Title: rps23 Small ribosomal subunit protein uS12 in Danio rerio

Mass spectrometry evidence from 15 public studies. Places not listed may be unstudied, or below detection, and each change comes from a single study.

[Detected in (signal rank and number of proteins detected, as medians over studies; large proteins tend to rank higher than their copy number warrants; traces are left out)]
larval trunk | #120 of 5700 (1 study)
endothelial cells | #170 of 2000 (1 study)
liver | #340 of 5200 (1 study)
embryo | #460 of 2700 (4 studies, 94 to 690)
PAC2 cells | #740 of 6400 (1 study)
gut | #250 of 480 (1 study)
atrium | #1000 of 5300 (1 study)
telencephalon | #390 of 700 (1 study)
medulla oblongata | #380 of 580 (1 study)
ventricle | #1300 of 5000 (1 study)
larva | #820 of 1300 (1 study)
sperm | #1700 of 4700 (1 study)
eye | #1300 of 2700 (1 study)

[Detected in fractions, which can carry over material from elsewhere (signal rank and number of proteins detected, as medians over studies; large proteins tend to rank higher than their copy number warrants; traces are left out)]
lens, cortex | #180 of 1600 (1 study)
lens, nucleus | #310 of 1500 (1 study)

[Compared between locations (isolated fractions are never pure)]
lens nucleus vs lens cortex, in lens of adult wild-type AB zebrafish: 2.4× lower (n=3)